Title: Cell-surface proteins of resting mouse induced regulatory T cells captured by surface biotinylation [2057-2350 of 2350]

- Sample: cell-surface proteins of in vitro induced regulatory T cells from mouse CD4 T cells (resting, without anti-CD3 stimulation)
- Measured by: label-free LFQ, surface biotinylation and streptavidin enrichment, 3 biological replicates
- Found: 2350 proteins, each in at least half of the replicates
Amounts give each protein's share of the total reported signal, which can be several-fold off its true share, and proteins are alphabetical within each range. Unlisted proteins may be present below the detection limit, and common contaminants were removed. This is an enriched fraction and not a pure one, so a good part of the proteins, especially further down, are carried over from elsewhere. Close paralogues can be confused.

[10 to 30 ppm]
- Acadm – Medium-chain specific acyl-CoA dehydrogenase, mitochondrial [known location: mitochondrion]
- Acot2/Acot1 – Acyl-coenzyme A thioesterase 2, mitochondrial [known location: mitochondrion]
- Acsl3 – Fatty acid CoA ligase Acsl3 [known location: mitochondrion and peroxisome]
- Aim2 – Interferon-inducible protein AIM2 [known location: cytoplasm and inflammasome]
- Alg2 – Alpha-1,3/1,6-mannosyltransferase ALG2 [known location: endoplasmic reticulum]
- Ampd3 – AMP deaminase 3
- Anxa4 – Annexin A4 [known location: zymogen granule membrane]
- Ap2a2 – AP-2 complex subunit alpha-2 [known location: cell membrane and membrane]
- Ap2s1 – AP-2 complex subunit sigma [known location: cell membrane and membrane]
- Apip – Methylthioribulose-1-phosphate dehydratase [known location: cytoplasm]
- Arfrp1 – ADP-ribosylation factor-related protein 1 [known location: Golgi]
- Arhgap27 – Rho GTPase-activating protein 27 [known location: cytoplasm and membrane]
- Arl3 – ADP-ribosylation factor-like protein 3 [known location: Golgi and cytoplasm]
- Atg7 – Ubiquitin-like modifier-activating enzyme ATG7 [known location: cytoplasm and preautophagosomal structure]
- Atl2 – Atlastin-2 [known location: endoplasmic reticulum]
- Atp5if1 – ATPase inhibitor, mitochondrial [known location: mitochondrion]
- Aup1 – Lipid droplet-regulating VLDL assembly factor AUP1 [known location: endoplasmic reticulum and lipid droplet]
- B4galt1 – Beta-1,4-galactosyltransferase 1 [known location: Golgi and cell membrane]
- Bbx – HMG box transcription factor BBX [known location: nucleus]
- Bckdhb – 2-oxoisovalerate dehydrogenase subunit beta, mitochondrial [known location: mitochondrion]
- Bckdk – Branched-chain alpha-ketoacid dehydrogenase kinase [known location: mitochondrion]
- Bmp2k – BMP-2-inducible protein kinase [known location: nucleus]
- Cabin1 – Calcineurin-binding protein cabin-1
- Cbr1 – Carbonyl reductase [NADPH] 1 [known location: cytoplasm]
- Cdc20 – Cell division cycle protein 20 homolog [known location: cytoplasm and cytoskeleton]
- Cdk5rap3 – CDK5 regulatory subunit-associated protein 3 [known location: endoplasmic reticulum and cytoplasm]
- Cdk9 – Cyclin-dependent kinase 9 [known location: nucleus and cytoplasm]
- Cemip2 – Cell surface hyaluronidase [known location: cell membrane]
- Chaf1a – Chromatin assembly factor 1 subunit A [known location: nucleus]
- Cib1 – Calcium and integrin-binding protein 1 [known location: membrane and cell membrane]
- Ckb – Creatine kinase B-type [known location: cytoplasm and cytosol]
- Clpx – ATP-dependent clpX-like chaperone, mitochondrial [known location: mitochondrion]
- Colgalt1 – Procollagen galactosyltransferase 1 [known location: endoplasmic reticulum]
- Comt – Catechol O-methyltransferase [known location: cytoplasm and cell membrane]
- Cpd – Carboxypeptidase D [known location: cell membrane]
- Cpsf1 – Cleavage and polyadenylation specificity factor subunit 1 [known location: nucleus and nucleoplasm]
- Ctnnbl1 – Beta-catenin-like protein 1 [known location: nucleus]
- Ctsd – Cathepsin D [known location: lysosome and melanosome]
- Cux1 – Homeobox protein cut-like 1 [known location: nucleus]
- Cyp20a1 – Cytochrome P450 20A1 [known location: membrane]
- Cyp51a1 – Lanosterol 14-alpha demethylase [known location: endoplasmic reticulum and microsome membrane]
- Dera – Deoxyribose-phosphate aldolase [known location: cytoplasm and cytoplasmic granule]
- Dhrs4 – Dehydrogenase/reductase SDR family member 4 [known location: peroxisome]
- Dhx29 – ATP-dependent RNA helicase DHX29 [known location: cytoplasm]
- Dhx30 – ATP-dependent RNA helicase DHX30 [known location: cytoplasm and mitochondrion]
- Diablo – Diablo IAP-binding mitochondrial protein [known location: mitochondrion and cytoplasm]
- Dlg1 – Disks large homolog 1 [known location: cell membrane and basolateral cell membrane]
- Dlgap5 – DLG associated protein 5
- Dnajb1 – DnaJ homolog subfamily B member 1 [known location: cytoplasm and nucleus]
- Dnajc3 – DnaJ homolog subfamily C member 3 [known location: endoplasmic reticulum]
- Drg1 – Developmentally-regulated GTP-binding protein 1 [known location: nucleus and cytoplasm]
- Dtx3l – E3 ubiquitin-protein ligase DTX3L [known location: cytoplasm and nucleus]
- Ecpas – Proteasome adapter and scaffold protein ECM29 [known location: endoplasmic reticulum and endosome]
- Eif2d – Eukaryotic translation initiation factor 2D [known location: cytoplasm]
- Elp1 – Elongator complex protein 1 [known location: cytoplasm and nucleus]
- Emc2 – ER membrane protein complex subunit 2 [known location: endoplasmic reticulum]
- Emg1 – Ribosomal RNA small subunit methyltransferase NEP1 [known location: nucleus and nucleolus]
- Ep400 – E1A-binding protein p400 [known location: nucleus]
- Ephx1 – Epoxide hydrolase 1 [known location: microsome membrane and endoplasmic reticulum]
- Erlec1 – Endoplasmic reticulum lectin 1 [known location: endoplasmic reticulum]
- Exoc4 – Exocyst complex component 4 [known location: midbody and midbody ring]
- Exosc1 – Exosome complex component CSL4 [known location: nucleus and nucleolus]
- Fam136a – Protein FAM136A
- Fam177a1 – Protein FAM177A1
- Fam98a – Protein FAM98A
- Fbxw11 – F-box/WD repeat-containing protein 11 [known location: cytoplasm and nucleus]
- Fdxr – NADPH:adrenodoxin oxidoreductase, mitochondrial [known location: mitochondrion]
- Fgd3 – FYVE, RhoGEF and PH domain-containing protein 3 [known location: cytoplasm and cytoskeleton]
- Fhod1 – FH1/FH2 domain-containing protein 1 [known location: cytoplasm and cytosol]
- Gabarapl2/Gabarap/Gabarapl1 – Gamma-aminobutyric acid receptor-associated protein-like 2 [known location: cytoplasmic vesicle and autophagosome]
- Gcsh – Glycine cleavage system H protein, mitochondrial [known location: mitochondrion]
- Ghitm – Growth hormone-inducible transmembrane protein [known location: mitochondrion]
- Glul – Glutamine synthetase [known location: cytoplasm and cytosol]
- Gne – Bifunctional UDP-N-acetylglucosamine 2-epimerase/N-acetylmannosamine kinase [known location: cytoplasm and cytosol]
- Gng2 – Guanine nucleotide-binding protein G(I)/G(S)/G(O) subunit gamma-2 [known location: cell membrane]
- Golim4 – Golgi integral membrane protein 4 [known location: Golgi and endosome membrane]
- Gon4l – GON-4-like protein [known location: nucleus]
- Gpkow – G-patch domain and KOW motifs-containing protein [known location: nucleus]
- Grap – GRB2-related adapter protein [known location: membrane and synapse]
- Gtf2e1 – General transcription factor IIE subunit 1 [known location: nucleus]
- Gtf3a – Transcription factor IIIA [known location: nucleus]
- H6pd – GDH/6PGL endoplasmic bifunctional protein [known location: endoplasmic reticulum]
- Hcfc2 – Host cell factor 2 [known location: cytoplasm and nucleus]
- Hdac6 – Protein deacetylase HDAC6 [known location: cytoplasm and cytoskeleton]
- Hdhd5 – Haloacid dehalogenase-like hydrolase domain-containing 5
- Hells – Lymphocyte-specific helicase [known location: nucleus]
- Helz2 – 3'-5' exoribonuclease HELZ2 [known location: cytoplasm]
- Hltf – Helicase-like transcription factor [known location: cytoplasm and nucleus]
- Hmgcs1 – Hydroxymethylglutaryl-CoA synthase, cytoplasmic [known location: cytoplasm]
- Hsd17b7 – 3-keto-steroid reductase/17-beta-hydroxysteroid dehydrogenase 7 [known location: endoplasmic reticulum]
- Iba57 – Iron-sulfur cluster assembly factor IBA57, mitochondrial [known location: mitochondrion]
- Il2rb – Interleukin-2 receptor subunit beta [known location: cell membrane and cell surface]
- Inf2 – Inverted formin-2 [known location: cytoplasm and perinuclear region]
- Inpp5k – Inositol polyphosphate 5-phosphatase K [known location: endoplasmic reticulum and cytoplasm]
- Kcmf1 – E3 ubiquitin-protein ligase KCMF1 [known location: cytoplasm and late endosome]
- Kif2c – Kinesin-like protein KIF2C [known location: cytoplasm and cytoskeleton]
- Knop1 – Lysine-rich nucleolar protein 1 [known location: nucleus and nucleolus]
- Kpna3 – Importin subunit alpha-4 [known location: cytoplasm and nucleus]
- Lactb – Serine beta-lactamase-like protein LACTB, mitochondrial [known location: mitochondrion]
- Lap3 – Cytosol aminopeptidase [known location: cytoplasm]
- Lime1 – Lck-interacting transmembrane adapter 1 [known location: cell membrane]
- Lnpk – Endoplasmic reticulum junction formation protein lunapark [known location: endoplasmic reticulum]
- Lrrc40 – Leucine-rich repeat-containing protein 40
- Lsg1 – Large subunit GTPase 1 homolog [known location: cytoplasm and endoplasmic reticulum]
- Lss – Lanosterol synthase [known location: endoplasmic reticulum]
- Lta – Lymphotoxin-alpha [known location: secreted and membrane]
- Luc7l – Putative RNA-binding protein Luc7-like 1
- Maip1 – m-AAA protease-interacting protein 1, mitochondrial [known location: mitochondrion]
- Map2k3 – Dual specificity mitogen-activated protein kinase kinase 3
- Map4k2 – Mitogen-activated protein kinase kinase kinase kinase 2 [known location: cytoplasm and basolateral cell membrane]
- Marcksl1 – MARCKS-related protein [known location: cytoplasm and cytoskeleton]
- Maz – Myc-associated zinc finger protein [known location: nucleus]
- Med1 – Mediator of RNA polymerase II transcription subunit 1 [known location: nucleus]
- Med12 – Mediator of RNA polymerase II transcription subunit 12 [known location: nucleus]
- Memo1 – Protein MEMO1
- Metap1 – Methionine aminopeptidase 1 [known location: cytoplasm]
- Mrpl13 – Large ribosomal subunit protein uL13m [known location: mitochondrion]
- Mrpl39 – Large ribosomal subunit protein mL39 [known location: mitochondrion]
- Mrpl55 – Large ribosomal subunit protein mL55 [known location: mitochondrion]
- Mrpl58 – Large ribosomal subunit protein mL62 [known location: mitochondrion]
- Mrps18a – Large ribosomal subunit protein mL66 [known location: mitochondrion]
- Mrps31 – Small ribosomal subunit protein mS31 [known location: mitochondrion]
- Msi2 – RNA-binding protein Musashi homolog 2 [known location: cytoplasm]
- Msto1 – Protein misato homolog 1 [known location: mitochondrion and cytoplasm]
- Mtif2 – Translation initiation factor IF-2, mitochondrial [known location: mitochondrion]
- Mtmr3 – Phosphatidylinositol-3,5-bisphosphate 3-phosphatase MTMR3 [known location: cytoplasm and cytosol]
- Mtpap – Poly(A) RNA polymerase, mitochondrial [known location: cytoplasm and mitochondrion]
- Mtx2 – Metaxin-2 [known location: mitochondrion]
- Naglu – Alpha-N-acetylglucosaminidase
- Ncapg2 – Condensin-2 complex subunit G2 [known location: nucleus]
- Ncf1 – Neutrophil cytosol factor 1 [known location: cytoplasm and cytosol]
- Nckap1 – Nck-associated protein 1 [known location: cell membrane and cell projection]
- Ncln – BOS complex subunit NCLN [known location: endoplasmic reticulum]
- Ndufaf7 – Protein arginine methyltransferase NDUFAF7, mitochondrial [known location: mitochondrion]
- Ndufb10 – NADH dehydrogenase [ubiquinone] 1 beta subcomplex subunit 10 [known location: mitochondrion]
- Ndufb11 – NADH dehydrogenase [ubiquinone] 1 beta subcomplex subunit 11, mitochondrial [known location: mitochondrion]
- Nedd4 – E3 ubiquitin-protein ligase NEDD4 [known location: cytoplasm and nucleus]
- Nfs1 – Cysteine desulfurase [known location: mitochondrion]
- Nfu1 – NFU1 iron-sulfur cluster scaffold homolog, mitochondrial [known location: mitochondrion and cytoplasm]
- Nipbl – Nipped-B-like protein [known location: nucleus and chromosome]
- Nipsnap3b – Protein NipSnap homolog 3B [known location: cytoplasm and cytosol]
- Nisch – Nischarin [known location: cell membrane and cytoplasm]
- Nme3 – Nucleoside diphosphate kinase 3 [known location: mitochondrion and cytoplasm]
- Noa1 – Nitric oxide-associated protein 1 [known location: mitochondrion]
- Nol10 – Nucleolar protein 10 [known location: nucleus and nucleolus]
- Nrdc – Nardilysin [known location: mitochondrion and cell projection]
- Nsd2 – Histone-lysine N-methyltransferase NSD2 [known location: nucleus and chromosome]
- Nsdhl – Sterol-4-alpha-carboxylate 3-dehydrogenase, decarboxylating [known location: endoplasmic reticulum and lipid droplet]
- Nvl – Nuclear valosin-containing protein-like [known location: nucleus and nucleolus]
- Osbpl8 – Oxysterol-binding protein-related protein 8 [known location: endoplasmic reticulum and nucleus]
- Oxa1l – Mitochondrial inner membrane protein OXA1L [known location: mitochondrion]
- P2ry1 – P2Y purinoceptor 1 [known location: cell membrane]
- Panx1 – Pannexin-1 [known location: cell membrane and endoplasmic reticulum]
- Parg – Poly(ADP-ribose) glycohydrolase [known location: nucleus]
- Pccb – Propionyl-CoA carboxylase beta chain, mitochondrial [known location: mitochondrion]
- Pcm1 – Pericentriolar material 1 protein [known location: cytoplasm and cytoskeleton]
- Pcnt – Pericentrin [known location: cytoplasm and cytoskeleton]
- Pcyox1l – Prenylcysteine oxidase 1-like [known location: secreted]
- Pdcd5 – Programmed cell death protein 5
- Pdzd8 – PDZ domain-containing protein 8 [known location: endoplasmic reticulum]
- Phf10 – PHD finger protein 10 [known location: nucleus]
- Pigs – GPI-anchor transamidase component PIGS [known location: endoplasmic reticulum]
- Plcg2 – 1-phosphatidylinositol 4,5-bisphosphate phosphodiesterase gamma-2 [known location: membrane raft]
- Pld3 – 5'-3' exonuclease PLD3 [known location: endoplasmic reticulum and lysosome]
- Pml – Protein PML [known location: nucleus and nucleoplasm]
- Pmpca – Mitochondrial-processing peptidase subunit alpha [known location: mitochondrion]
- Pofut1 – GDP-fucose protein O-fucosyltransferase 1 [known location: endoplasmic reticulum]
- Pold1 – DNA polymerase delta catalytic subunit [known location: nucleus]
- Polr1c – DNA-directed RNA polymerases I and III subunit RPAC1 [known location: nucleus and cytoplasm]
- Ppm1f – Protein phosphatase 1F
- Ppp4r2 – Serine/threonine-protein phosphatase 4 regulatory subunit 2 [known location: cytoplasm and cytoskeleton]
- Prkcd – Protein kinase C delta type [known location: cytoplasm and perinuclear region]
- Prr11 – Proline-rich protein 11 [known location: cytoplasm]
- Prrc2a – Protein PRRC2A [known location: cytoplasm and nucleus]
- Ptges2 – Prostaglandin E synthase 2 [known location: Golgi and nucleus]
- Q5XFZ0 – UPF0711 protein C18orf21 homolog
- Rab11fip1 – Rab11 family-interacting protein 1 [known location: recycling endosome and cytoplasmic vesicle]
- Rab9a – Ras-related protein Rab-9A [known location: cell membrane and endoplasmic reticulum]
- Rad21 – Double-strand-break repair protein rad21 homolog [known location: nucleus and chromosome]
- Rbm22 – Pre-mRNA-splicing factor RBM22 [known location: nucleus and cytoplasm]
- Rbm26 – RNA-binding protein 26
- Rbm42 – RNA-binding protein 42 [known location: nucleus and cytoplasm]
- Rcbtb2 – RCC1 and BTB domain-containing protein 2 [known location: cytoplasmic vesicle and secretory vesicle]
- Rdh11 – Retinol dehydrogenase 11 [known location: endoplasmic reticulum]
- Rest – RE1-silencing transcription factor [known location: nucleus and cytoplasm]
- Rfc4 – Replication factor C subunit 4 [known location: nucleus]
- Rhot2 – Mitochondrial Rho GTPase 2 [known location: mitochondrion]
- Rigi – Antiviral innate immune response receptor RIG-I [known location: cytoplasm and cell projection]
- Rmdn3 – Regulator of microtubule dynamics protein 3 [known location: mitochondrion and cytoplasm]
- Rnf213 – E3 ubiquitin-protein ligase RNF213 [known location: cytoplasm and cytosol]
- Rps10 – Small ribosomal subunit protein eS10 [known location: cytoplasm and nucleus]
- Rtf2 – Replication termination factor 2 [known location: chromosome]
- Rufy1 – RUN and FYVE domain-containing protein 1 [known location: early endosome membrane]
- Saal1 – Protein SAAL1 [known location: nucleus]
- Sbno1/Sbno2 – Protein strawberry notch homolog 1 [known location: nucleus]
- Sec24b – SEC24 homolog B, COPII coat complex component
- Serpinb9 – Leukocyte elastase inhibitor
- Sgo2a – Shugoshin 2A [known location: nucleus and chromosome]
- Sigirr – Single Ig IL-1-related receptor [known location: membrane]
- Sipa1 – Signal-induced proliferation-associated protein 1 [known location: nucleus and cytoplasm]
- Slu7 – Pre-mRNA-splicing factor SLU7 [known location: nucleus and cytoplasm]
- Smu1 – WD40 repeat-containing protein SMU1 [known location: cytoplasm and nucleus]
- Spcs1 – Signal peptidase complex subunit 1
- Srpra – Signal recognition particle receptor subunit alpha [known location: endoplasmic reticulum]
- Stap1 – Signal-transducing adaptor protein 1 [known location: nucleus and cytoplasm]
- Stat2 – Signal transducer and activator of transcription 2 [known location: cytoplasm and nucleus]
- Stim1 – Stromal interaction molecule 1 [known location: cell membrane and endoplasmic reticulum]
- Stim2 – Stromal interaction molecule 2 [known location: endoplasmic reticulum]
- Stx12 – Syntaxin-12 [known location: endosome membrane and Golgi]
- Stx8 – Syntaxin-8 [known location: membrane]
- Sumf2 – Inactive C-alpha-formylglycine-generating enzyme 2 [known location: endoplasmic reticulum]
- Supv3l1 – ATP-dependent RNA helicase SUPV3L1, mitochondrial [known location: nucleus and mitochondrion]
- Surf1 – Surfeit locus protein 1 [known location: mitochondrion]
- Syne1 – Nesprin-1 [known location: nucleus and cytoplasm]
- Taf2 – Transcription initiation factor TFIID subunit 2 [known location: nucleus]
- Tbpl1 – TATA box-binding protein-like 1 [known location: cytoplasm and nucleus]
- Timm13 – Mitochondrial import inner membrane translocase subunit Tim13 [known location: mitochondrion]
- Timm9 – Mitochondrial import inner membrane translocase subunit Tim9 [known location: mitochondrion]
- Tm9sf4 – Transmembrane 9 superfamily member 4 [known location: membrane and Golgi]
- Tmc8 – Transmembrane channel-like protein 8 [known location: endoplasmic reticulum and Golgi]
- Tmed3 – Transmembrane emp24 domain-containing protein 3 [known location: endoplasmic reticulum and Golgi]
- Tmod3 – Tropomodulin-3 [known location: cytoplasm and cytoskeleton]
- Tomm34 – Mitochondrial import receptor subunit TOM34 [known location: cytoplasm and mitochondrion]
- Tor1a – Torsin-1A [known location: endoplasmic reticulum and nucleus]
- Tra2b – Transformer-2 protein homolog beta [known location: nucleus]
- Trappc9 – Trafficking protein particle complex subunit 9 [known location: Golgi and endoplasmic reticulum]
- Trnt1 – CCA tRNA nucleotidyltransferase 1, mitochondrial [known location: mitochondrion and cytoplasm]
- Trrap – Transformation/transcription domain-associated protein [known location: nucleus]
- Txnip – Thioredoxin-interacting protein [known location: cytoplasm]
- Ubap2 – Ubiquitin-associated protein 2 [known location: nucleus and chromosome]
- Ubap2l – Ubiquitin-associated protein 2-like [known location: nucleus and chromosome]
- Uchl3/Uchl4 – Ubiquitin carboxyl-terminal hydrolase isozyme L3 [known location: cytoplasm]
- Ufl1 – E3 UFM1-protein ligase 1 [known location: endoplasmic reticulum and cytoplasm]
- Ufsp2 – Ufm1-specific protease 2 [known location: endoplasmic reticulum and cytoplasm]
- Uhrf1 – E3 ubiquitin-protein ligase UHRF1 [known location: nucleus]
- Usp24 – Ubiquitin carboxyl-terminal hydrolase 24
- Usp36 – Ubiquitin carboxyl-terminal hydrolase 36 [known location: nucleus and nucleolus]
- Vapb – Vesicle-associated membrane protein-associated protein B [known location: endoplasmic reticulum]
- Virma – Protein virilizer homolog [known location: nucleus and nucleoplasm]
- Vmp1 – Vacuole membrane protein 1 [known location: endoplasmic reticulum and cell membrane]
- Vps29 – Vacuolar protein sorting-associated protein 29 [known location: cytoplasm and membrane]
- Washc4 – WASH complex subunit 4 [known location: early endosome]
- Wdr3 – WD repeat-containing protein 3 [known location: nucleus and nucleolus]
- Wdr48 – WD repeat-containing protein 48 [known location: nucleus and cytoplasm]
- Wdr74 – WD repeat-containing protein 74 [known location: nucleus and nucleolus]
- Wdr76 – WD repeat-containing protein 76
- Yif1b – Protein YIF1B [known location: endoplasmic reticulum and Golgi]
- Zc3h15 – Zinc finger CCCH domain-containing protein 15 [known location: cytoplasm and nucleus]
- Znf148 – Zinc finger protein 148 [known location: nucleus]

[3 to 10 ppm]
- Afg3l1 – Mitochondrial inner membrane m-AAA protease component AFG3L1 [known location: mitochondrion]
- Asns – Asparagine synthetase [glutamine-hydrolyzing]
- Atp6ap1 – V-type proton ATPase subunit S1 [known location: endoplasmic reticulum and cytoplasmic vesicle]
- Axl – Tyrosine-protein kinase receptor UFO [known location: cell membrane]
- B4galnt1 – Beta-1,4 N-acetylgalactosaminyltransferase 1 [known location: Golgi]
- Bcap31 – B-cell receptor-associated protein 31 [known location: endoplasmic reticulum]
- Ca5b – Carbonic anhydrase 5B, mitochondrial [known location: mitochondrion]
- Ccdc134 – Coiled-coil domain-containing protein 134 [known location: endoplasmic reticulum and secreted]
- Chd9 – Chromodomain-helicase-DNA-binding protein 9 [known location: cytoplasm and nucleus]
- Ctsz – Cathepsin Z [known location: lysosome]
- Dap3 – Small ribosomal subunit protein mS29 [known location: mitochondrion]
- Dnaja3 – DnaJ homolog subfamily A member 3, mitochondrial [known location: mitochondrion and cytoplasm]
- Dnajc10 – DnaJ homolog subfamily C member 10 [known location: endoplasmic reticulum]
- Ergic2 – Endoplasmic reticulum-Golgi intermediate compartment protein 2 [known location: endoplasmic reticulum and Golgi]
- Hectd1 – E3 ubiquitin-protein ligase HECTD1
- Hmmr – Hyaluronan mediated motility receptor [known location: cell surface and cytoplasm]
- Ipo11 – Importin-11 [known location: cytoplasm and nucleus]
- Lsm14b – Protein LSM14 homolog B [known location: cytoplasm and cytoplasmic ribonucleoprotein granule]
- Mrpl19 – Large ribosomal subunit protein bL19m [known location: mitochondrion]
- Mrpl40 – Large ribosomal subunit protein mL40 [known location: mitochondrion]
- Mrpl45 – Large ribosomal subunit protein mL45 [known location: mitochondrion]
- Mrrf – Ribosome-recycling factor, mitochondrial [known location: mitochondrion]
- Ndufab1 – Acyl carrier protein, mitochondrial [known location: mitochondrion]
- Nedd4l – E3 ubiquitin-protein ligase NEDD4-like [known location: cytoplasm and Golgi]
- Nob1 – RNA-binding protein NOB1 [known location: nucleus]
- Nucb2 – Nucleobindin-2 [known location: cytoplasm and perikaryon]
- Pgd – 6-phosphogluconate dehydrogenase, decarboxylating [known location: cytoplasm]
- Ppif – Peptidyl-prolyl cis-trans isomerase F, mitochondrial [known location: mitochondrion]
- Rpia – Ribose-5-phosphate isomerase
- Sel1l – Protein sel-1 homolog 1 [known location: endoplasmic reticulum]
- Serpinb6b – NK13
- Slc2a3 – Solute carrier family 2, facilitated glucose transporter member 3 [known location: cell membrane and perikaryon]
- Slc39a11 – Zinc transporter ZIP11 [known location: cell membrane and nucleus]
- Tbcc – Tubulin-specific chaperone C [known location: cytoplasm]
- Tefm – Transcription elongation factor, mitochondrial [known location: mitochondrion]
- Timmdc1 – Complex I assembly factor TIMMDC1, mitochondrial [known location: mitochondrion]
- Tk1 – Thymidine kinase, cytosolic [known location: cytoplasm]
- Tnfrsf9 – Tumor necrosis factor receptor superfamily member 9 [known location: cell membrane]
- Tube1 – Tubulin epsilon chain [known location: cytoplasm and cytoskeleton]
- Txnrd2 – Thioredoxin reductase 2, mitochondrial [known location: mitochondrion]
- Usp15 – Ubiquitin carboxyl-terminal hydrolase 15 [known location: cytoplasm and nucleus]
- Vwa8 – von Willebrand factor A domain-containing protein 8 [known location: mitochondrion]

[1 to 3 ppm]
- Iigp1 – Interferon-inducible GTPase 1 [known location: cytoplasm and nucleus]
- Tapbpl – Tapasin-related protein [known location: cell membrane and endoplasmic reticulum]
- Vcam1 – Vascular cell adhesion protein 1 [known location: cell membrane and secreted]